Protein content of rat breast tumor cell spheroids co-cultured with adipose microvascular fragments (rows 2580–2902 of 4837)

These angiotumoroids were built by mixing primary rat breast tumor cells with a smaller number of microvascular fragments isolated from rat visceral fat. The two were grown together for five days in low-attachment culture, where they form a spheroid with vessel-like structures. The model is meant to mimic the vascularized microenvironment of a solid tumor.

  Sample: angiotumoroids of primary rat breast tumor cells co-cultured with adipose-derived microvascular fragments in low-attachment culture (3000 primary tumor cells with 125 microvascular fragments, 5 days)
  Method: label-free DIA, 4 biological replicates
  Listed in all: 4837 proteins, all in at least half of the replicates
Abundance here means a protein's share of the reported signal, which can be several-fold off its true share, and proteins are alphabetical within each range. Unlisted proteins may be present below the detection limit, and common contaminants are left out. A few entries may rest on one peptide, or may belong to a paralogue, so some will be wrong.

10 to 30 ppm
  Kynurenine/alpha-aminoadipate aminotransferase, mitochondrial (Aadat)
  ATP-dependent translocase ABCB1 (Abcb1)
  ATP-binding cassette, subfamily G (WHITE), member 3-like 3 (Abcg3l3)
  Lysophosphatidylserine lipase ABHD12 (Abhd12)
  Phosphatidylserine lipase ABHD16A (Abhd16a)
  Peroxisomal acyl-coenzyme A oxidase 3 (Acox3)
  Acyl-CoA synthetase family member 3 (Acsf3)
  Actin related protein 10 (Actr10)
  Alpha-adducin (Add1)
  1-acyl-sn-glycerol-3-phosphate acyltransferase (Agpat2)
  AKT1 substrate 1 (Akt1s1)
  N-acetylglucosamine-6-phosphate deacetylase (Amdhd2)
  Anthrax toxin receptor 1 (Antxr1)
  Amyloid-beta precursor protein (App)
  Rho guanine nucleotide exchange factor 1 (Arhgef1)
  Rho guanine nucleotide exchange factor 2 (Arhgef2)
  ADP-ribosylation factor like GTPase 15 (Arl15)
  Actin-related protein 2/3 complex subunit 5-like protein (Arpc5l)
  Acetylserotonin O-methyltransferase-like (Asmtl)
  Autophagy protein 5 (Atg5)
  BRISC and BRCA1-A complex member 1 (Babam1)
  BAG family molecular chaperone regulator 1 (Bag1)
  BAG family molecular chaperone regulator 5 (Bag5)
  BAR/IMD domain-containing adapter protein 2 (Baiap2)
  BCL2-antagonist/killer 1 (Bak1)
  Pre-mRNA-splicing factor SPF27 (Bcas2)
  BICD cargo adaptor 2 (Bicd2)
  UHRF1 binding protein 1-like (Bltp3b)
  BolA family member 1 (Bola1)
  C1GALT1-specific chaperone 1 (C1galt1c1)
  C1q and TNF related 3 (C1qtnf3)
  Caveolae-associated protein 2 (Cavin2)
  Coiled-coil domain-containing protein 25 (Ccdc25)
  C-C motif chemokine 7 (Ccl7)
  CD163 molecule (Cd163)
  OX-2 membrane glycoprotein (Cd200)
  CD34 molecule (Cd34)
  ADP-ribosyl cyclase/cyclic ADP-ribose hydrolase 1 (Cd38)
  Cyclin-dependent kinase 4 (Cdk4)
  Cell adhesion molecule CEACAM1 (Ceacam1)
  CUGBP Elav-like family member 2 (Celf2)
  Ceramide transfer protein (Cert1)
  Similar to RIKEN cDNA 2610002M06 (Chmp1b2)
  Charged multivesicular body protein 2A (Chmp2a)
  Charged multivesicular body protein 3 (Chmp3)
  Probable cytosolic iron-sulfur protein assembly protein CIAO1 (Ciao1)
  Mitochondrial disaggregase (Clpb)
  CLPTM1-like (Clptm1l)
  Coenzyme A synthase (Coasy)
  Conserved oligomeric Golgi complex subunit 2 (Cog2)
  Collagen type IV alpha 2 chain (Col4a2)
  Collagen type IV alpha 3 chain (Col4a3)
  Collagen type VI alpha 3 chain (Col6a3)
  COMM domain containing 7 (Commd7)
  COMM domain containing 8 (Commd8)
  Coatomer subunit gamma-2 (Copg2)
  Ubiquinone biosynthesis protein COQ9, mitochondrial (Coq9)
  Cleavage and polyadenylation specificity factor subunit 6 (Cpsf6)
  Carnitine O-acetyltransferase (Crat)
  Tyrosine-protein kinase CSK (Csk)
  Casein kinase 2 alpha 2 (Csnk2a2)
  Cleavage stimulation factor subunit 3 (Cstf3)
  C-terminal-binding protein 2 (Ctbp2)
  Cathepsin F (Ctsf)
  C-X-C motif chemokine ligand 13 (Cxcl13)
  Plasma membrane ascorbate-dependent reductase CYBRD1 (Cybrd1/Cyb561a3)
  Lanosterol 14-alpha demethylase (Cyp51a1)
  Aspartate--tRNA ligase, mitochondrial (Dars2)
  5'-(N(7)-methylguanosine 5'-triphospho)-[mRNA] hydrolase (Dcp1a)
  Dynactin subunit 4 (Dctn4)
  Dynactin subunit 5 (Dctn5)
  DCN1-like protein 5 (Dcun1d5)
  7-dehydrocholesterol reductase (Dhcr7)
  Dihydrofolate reductase (Dhfr)
  Dehydrogenase/reductase X-linked (Dhrsx)
  ATP-dependent RNA helicase DHX29 (Dhx29)
  Dynamin-3 (Dnm3)
  Deoxyhypusine hydroxylase (Dohh)
  UDP-N-acetylglucosamine--dolichyl-phosphate N-acetylglucosaminephosphotransferase (Dpagt1)
  Protein Dr1 (Dr1)
  Dynein light chain Tctex-type 3 (Dynlt3)
  Endothelin-converting enzyme 1 (Ece1)
  Evolutionarily conserved signaling intermediate in Toll pathway, mitochondrial (Ecsit)
  Interferon-induced, double-stranded RNA-activated protein kinase (Eif2ak2)
  Translation initiation factor eIF2B subunit delta (Eif2b4)
  Emerin (Emd)
  Ectonucleotide pyrophosphatase/phosphodiesterase family member 1 (Enpp1)
  Ribosomal protein L11 C-terminal domain-containing protein (ENSRNOG00000068086)
  ERI1 exoribonuclease family member 3 (Eri3)
  Electron transfer flavoprotein-ubiquinone oxidoreductase, mitochondrial (Etfdh)
  Exo/endonuclease G (Exog)
  Fatty acid-binding protein, heart (Fabp3)
  Family with sequence similarity 241 member A (Fam241a)
  Fam91a1 protein (Fam91a1)
  Protein FAM98A (Fam98a)
  Family with sequence similarity 98, member C (Fam98c)
  Fibrillin 1 (Fbn1)
  F-box only protein 6 (Fbxo6)
  Adrenodoxin, mitochondrial (Fdx1)
  protein-ribulosamine 3-kinase (Fn3krp)
  Follistatin-related protein 1 (Fstl1)
  Gamma-glutamyl cyclotransferase (Ggct)
  Glutathione hydrolase 5 proenzyme (Ggt5)
  Glycosyltransferase 8 domain-containing protein 1 (Glt8d1)
  Glycolipid transfer protein (GLTP)
  Predicted gene, 56451 (Gm56451)
  Guanine nucleotide-binding protein subunit beta-4 (Gnb4)
  Guanine nucleotide-binding protein G(I)/G(S)/G(O) subunit gamma-5 (Gng5)
  Glucosamine 6-phosphate N-acetyltransferase (Gnpnat1)
  Golgi SNAP receptor complex member 1 (Gosr1)
  Glycerol-3-phosphate dehydrogenase [NAD(+)], cytoplasmic (Gpd1)
  GRAM domain containing 4 (Gramd4)
  Growth factor receptor-bound protein 10 (Grb10)
  Glycogen synthase kinase-3 alpha (Gsk3a)
  Glycogen synthase kinase-3 beta (Gsk3b)
  Hydroxyacylglutathione hydrolase, mitochondrial (Hagh)
  Histone deacetylase 1 (Hdac1)
  Histone deacetylase 6 (Hdac6)
  Hepatocyte growth factor (Hgf)
  Heterogeneous nuclear ribonucleoprotein A0 (Hnrnpa0)
  Homer protein homolog 3 (Homer3)
  Heat shock factor-binding protein 1 (Hsbp1)
  3-keto-steroid reductase/17-beta-hydroxysteroid dehydrogenase 7 (Hsd17b7)
  Heat shock 70 kDa protein 14 (Hspa14)
  Heparan sulfate proteoglycan 2 (Hspg2)
  E3 ubiquitin-protein ligase HUWE1 (Huwe1)
  Intercellular adhesion molecule 2 (Icam2)
  Ig gamma-2A chain C region (Igg-2a)
  E3 ubiquitin-protein ligase (Itch)
  Integrin subunit alpha 6 (Itga6)
  Integral membrane protein 2C (Itm2c)
  Protein JTB (Jtb)
  Transcription factor JunB (Junb)
  E3 ubiquitin-protein ligase KCMF1 (Kcmf1)
  Similar to RIKEN cDNA 2510039O18 (Kiaa2013)
  GTPase KRas (Kras)
  Laminin subunit alpha 1 (Lama1)
  La-related protein 7 (Larp7)
  Leucine carboxyl methyltransferase 1 (Lcmt1)
  Phospholysine phosphohistidine inorganic pyrophosphate phosphatase (Lhpp)
  Leukemia inhibitory factor (Lif)
  Ferritin light chain 1-like (LOC102549852)
  ribose-phosphate diphosphokinase (LOC314140)
  Carboxylic ester hydrolase (LOC688542)
  Lysophosphatidylglycerol acyltransferase 1 (Lpgat1)
  Lipoprotein lipase (Lpl)
  Lymphocyte-specific protein 1 (Lsp1)
  Dual specificity mitogen-activated protein kinase kinase 2 (Map2k2)
  Dual specificity mitogen-activated protein kinase kinase 4 (Map2k4)
  Matrin-3 (Matr3)
  Methylcrotonoyl-CoA carboxylase beta chain, mitochondrial (Mccc2)
  EEF1A lysine and N-terminal methyltransferase (Mettl13)
  Muskelin (Mkln1)
  Stromelysin-2 (Mmp10)
  Molybdenum cofactor synthesis 1 (Mocs1)
  Mitochondrial ribosomal protein L1 (Mrpl1)
  Large ribosomal subunit protein uL11m (Mrpl11)
  Large ribosomal subunit protein uL14m (Mrpl14)
  Mitochondrial ribosomal protein L19 (Mrpl19)
  Large ribosomal subunit protein uL2m (Mrpl2)
  Mitochondrial ribosomal protein L21 (Mrpl21)
  Large ribosomal subunit protein uL24m (Mrpl24)
  Mitochondrial ribosomal protein L27 (Mrpl27)
  Large ribosomal subunit protein mL37 (Mrpl37)
  Mitochondrial ribosomal protein L4 (Mrpl4)
  Large ribosomal subunit protein mL41 (Mrpl41)
  Mitochondrial ribosomal protein L43 (Mrpl43)
  Mitochondrial ribosomal protein L45 (Mrpl45)
  Mitochondrial ribosomal protein L48 (Mrpl48)
  Mitochondrial ribosomal protein L58 (Mrpl58)
  Mitochondrial ribosomal protein S17 (Mrps17)
  Mitochondrial ribosomal protein S23 (Mrps23)
  Small ribosomal subunit protein mS25 (Mrps25)
  Small ribosomal subunit protein mS26 (Mrps26)
  Mitochondrial ribosomal protein S28 (Mrps28)
  Metastasis associated 1 family, member 2 (Mta2)
  Mitochondrial fission regulator 1-like (Mtfr1l)
  methenyltetrahydrofolate cyclohydrolase (Mthfd2)
  Multivesicular body subunit 12A (Mvb12a)
  Matrix remodeling associated 7 (Mxra7)
  Unconventional myosin-IXb (Myo9b)
  Nuclear autoantigenic sperm protein (Nasp)
  Arylamine N-acetyltransferase 2 (Nat2)
  Complex I intermediate-associated protein 30, mitochondrial (Ndufaf1)
  NADH dehydrogenase [ubiquinone] 1 alpha subcomplex assembly factor 4 (Ndufaf4)
  Serine/threonine-protein kinase Nek7 (Nek7)
  NIMA-related kinase 9 (Nek9)
  Nuclear factor 1 (Nfix)
  Diphosphoinositol polyphosphate phosphohydrolase 1 (Nudt3)
  Nuclear pore complex protein Nup155 (Nup155)
  Nucleoporin 214 (Nup214)
  Nuclear pore complex protein Nup93 (Nup93)
  Protein odr-4 homolog (Odr4)
  5-oxoprolinase (Oplah)
  ORM1-like protein (Ormdl2)
  Oxysterol-binding protein (Osbpl11)
  Osteoclastogenesis associated transmembrane protein 1 (Ostm1)
  ubiquitinyl hydrolase 1 (Otud6b)
  Oxidoreductase NAD-binding domain containing 1 (Oxnad1)
  3'-phosphoadenosine 5'-phosphosulfate synthase 2 (Papss2)
  Propionyl-CoA carboxylase beta chain, mitochondrial (Pccb)
  Procollagen C-endopeptidase enhancer 1 (Pcolce)
  [Pyruvate dehydrogenase (acetyl-transferring)] kinase isozyme 1, mitochondrial (Pdk1)
  Sister chromatid cohesion protein PDS5 homolog A (Pds5a)
  Platelet endothelial cell adhesion molecule (Pecam1)
  Peroxisomal trans-2-enoyl-CoA reductase (Pecr)
  Peroxisomal biogenesis factor 11 beta (Pex11b)
  Protein-glucosylgalactosylhydroxylysine glucosidase (Pgghg)
  Phosphatidylinositol glycan anchor biosynthesis, class T (Pigt)
  Phosphatidylinositol 5-phosphate 4-kinase type-2 beta (Pip4k2b)
  1-phosphatidylinositol 4,5-bisphosphate phosphodiesterase gamma-1 (Plcg1)
  Plexin B2 (Plxnb2)
  Phosphomannomutase (Pmm1)
  DNA polymerase delta interacting protein 2 (Poldip2)
  RNA polymerase II subunit C (Polr2c)
  inorganic diphosphatase (Ppa2)
  Peptidyl-prolyl cis-trans isomerase (Ppih)
  Protein phosphatase 1 regulatory subunit 12A (Ppp1r12a)
  Serine/threonine-protein phosphatase 2A 56 kDa regulatory subunit (Ppp2r5d)
  Serine/threonine-protein phosphatase 2B catalytic subunit beta isoform (Ppp3cb)
  5'-AMP-activated protein kinase subunit gamma-1 (Prkag1)
  Proteasome activator subunit 3 interacting protein 1 (Psme3ip1)
  Proteasome inhibitor PI31 subunit (Psmf1)
  Proteasome assembly chaperone 3 (Psmg3)
  Prostacyclin synthase (Ptgis)
  Tyrosine-protein phosphatase non-receptor type 9 (Ptpn9)
  aminoacyl-tRNA hydrolase (Ptrhd1)
  PYM homolog 1, exon junction complex associated factor (Pym1)
  Pyridine nucleotide-disulfide oxidoreductase domain-containing protein 2 (Pyroxd2)
  KH domain-containing RNA-binding protein QKI (Qki)
  Sulfhydryl oxidase (Qsox2)
  Rab11 family-interacting protein 1 (Rab11fip1)
  Ras-related protein Rab-12 (Rab12)
  Max dimerization protein 3 (Rab24)
  Rab3 GTPase-activating protein non-catalytic subunit (Rab3gap2)
  RAB, member RAS oncogene family-like 6 (Rabl6)
  Ribonucleoprotein PTB-binding 1 (Raver1)
  Receptor expression-enhancing protein (Reep3)
  Receptor expression-enhancing protein 4 (Reep4)
  Rho-related GTP-binding protein RhoB (Rhob)
  Mitochondrial Rho GTPase 2 (Rhot2)
  E3 ubiquitin-protein ligase RNF13 (Rnf13)
  Reticulon-1 (Rtn1)
  RUN and FYVE domain containing 1 (Rufy1)
  Scaffold attachment factor B1 (Safb)
  Sec1 family domain containing 2 (Scfd2)
  UBL fusion protein SDE2 (Sde2)
  Plasminogen activator inhibitor 1 (Serpine1)
  Splicing factor 3a, subunit 3 (Sf3a3)
  Splicing factor 3b, subunit 2 (Sf3b2)
  Splicing factor 3B subunit 4 (Sf3b4)
  Splicing factor 3B subunit 5 (Sf3b5)
  Serine hydroxymethyltransferase (Shmt1)
  Tetratricopeptide repeat domain 37 (Skic3)
  Solute carrier family 35 member A1 (Slc35a1)
  Solute carrier family 35 member B1 (Slc35b1)
  Solute carrier family 35 member F6 (Slc35f6)
  Choline transporter-like protein 1 (Slc44a1)
  Choline transporter-like protein 2 (Slc44a2)
  Heme transporter HRG1 (Slc48a1)
  SWI/SNF related, matrix associated, actin dependent regulator of chromatin, subfamily a, member 2 (Smarca2)
  Synaptosomal-associated protein 23 (Snap23)
  Sepiapterin reductase (Spr)
  Spectrin beta chain (Sptbn1)
  Serine and arginine rich splicing factor 11 (Srsf11)
  RNA polymerase II subunit A C-terminal domain phosphatase SSU72 (Ssu72)
  Metalloreductase STEAP3 (Steap3)
  Serine/threonine kinase 38 (Stk38)
  Stathmin (Stmn1)
  Syntaxin-4 (Stx4)
  Syntaxin-5 (Stx5)
  Syntaxin-7 (Stx7)
  Surfeit locus protein 1 (Surf1)
  TatD DNase domain containing 1 (Tatdn1)
  Tubulin-specific chaperone D (Tbcd)
  T-complex 11 like 1 (Tcp11l1)
  Protein ZIP4 homolog (Tex11)
  Transcription factor CP2 (Tfcp2)
  Transforming growth factor beta-1 proprotein (Tgfb1)
  Mitochondrial import inner membrane translocase subunit Tim21 (Timm21)
  Metalloproteinase inhibitor 1 (Timp1)
  Porimin (Tmem123)
  Transmembrane protein 245 (Tmem245)
  RGD1563224 protein (Tmem65)
  Transportin 3 (Tnpo3)
  Mitochondrial import receptor subunit TOM7 homolog (Tomm7)
  Torsin-1A-interacting protein 2 (Tor1aip2)
  EKC/KEOPS complex subunit Tprkb (Tprkb)
  Trafficking protein particle complex subunit 2B (Trappc2b)
  Tripartite motif-containing protein 3 (Trim3)
  Thyroid hormone receptor interactor 11 (Trip11)
  tRNA (guanine(26)-N(2))-dimethyltransferase (Trmt1)
  TSC22 domain family protein 4 (Tsc22d4)
  Thiosulfate sulfurtransferase like domain containing 3 (Tstd3)
  Tubulin alpha chain (Tubal3)
  Tubulin gamma-1 chain (Tubg1)
  Ubiquitin-conjugating enzyme E2 B (Ube2b)
  Ubiquitin-like domain-containing CTD phosphatase 1 (Ublcp1)
  Ubiquitin carboxyl-terminal hydrolase (Uchl5)
  Malectin (Unc119b)
  Complex III subunit 9 (Uqcr10)
  Ubiquitin carboxyl-terminal hydrolase 15 (Usp15)
  ubiquitinyl hydrolase 1 (Usp9x)
  ubiquitinyl hydrolase 1 (Usp9y)
  Vascular endothelial growth factor A (Vegfa)
  Vacuolar protein sorting-associated protein 11 homolog (Vps11)
  Vacuolar protein sorting-associated protein 16 homolog (Vps16)
  Vacuolar protein sorting-associated protein 52 homolog (Vps52)
  WASH complex subunit 1 (Washc1)
  WASH complex subunit 2 (Washc2)
  WASH complex subunit 3 (Washc3)
  WW domain-binding protein 11 (Wbp11)
  WD repeat domain 45B (Wdr45b)
  WAS/WASL-interacting protein family member 1 (Wipf1)
  WD repeat domain, phosphoinositide interacting 1 (Wipi1)
  Xaa-Pro aminopeptidase 3 (Xpnpep3)
  Exportin 7 (Xpo7)
  Exportin-T (Xpot)
  X-ray repair cross complementing 4 (Xrcc4)
  5'-3' exoribonuclease (Xrn2)
  Protein YIPF6 (Yipf6)
  ATP-dependent zinc metalloprotease YME1L1 (Yme1l1)
  mRNA decay activator protein ZFP36L1 (Zfp36l1)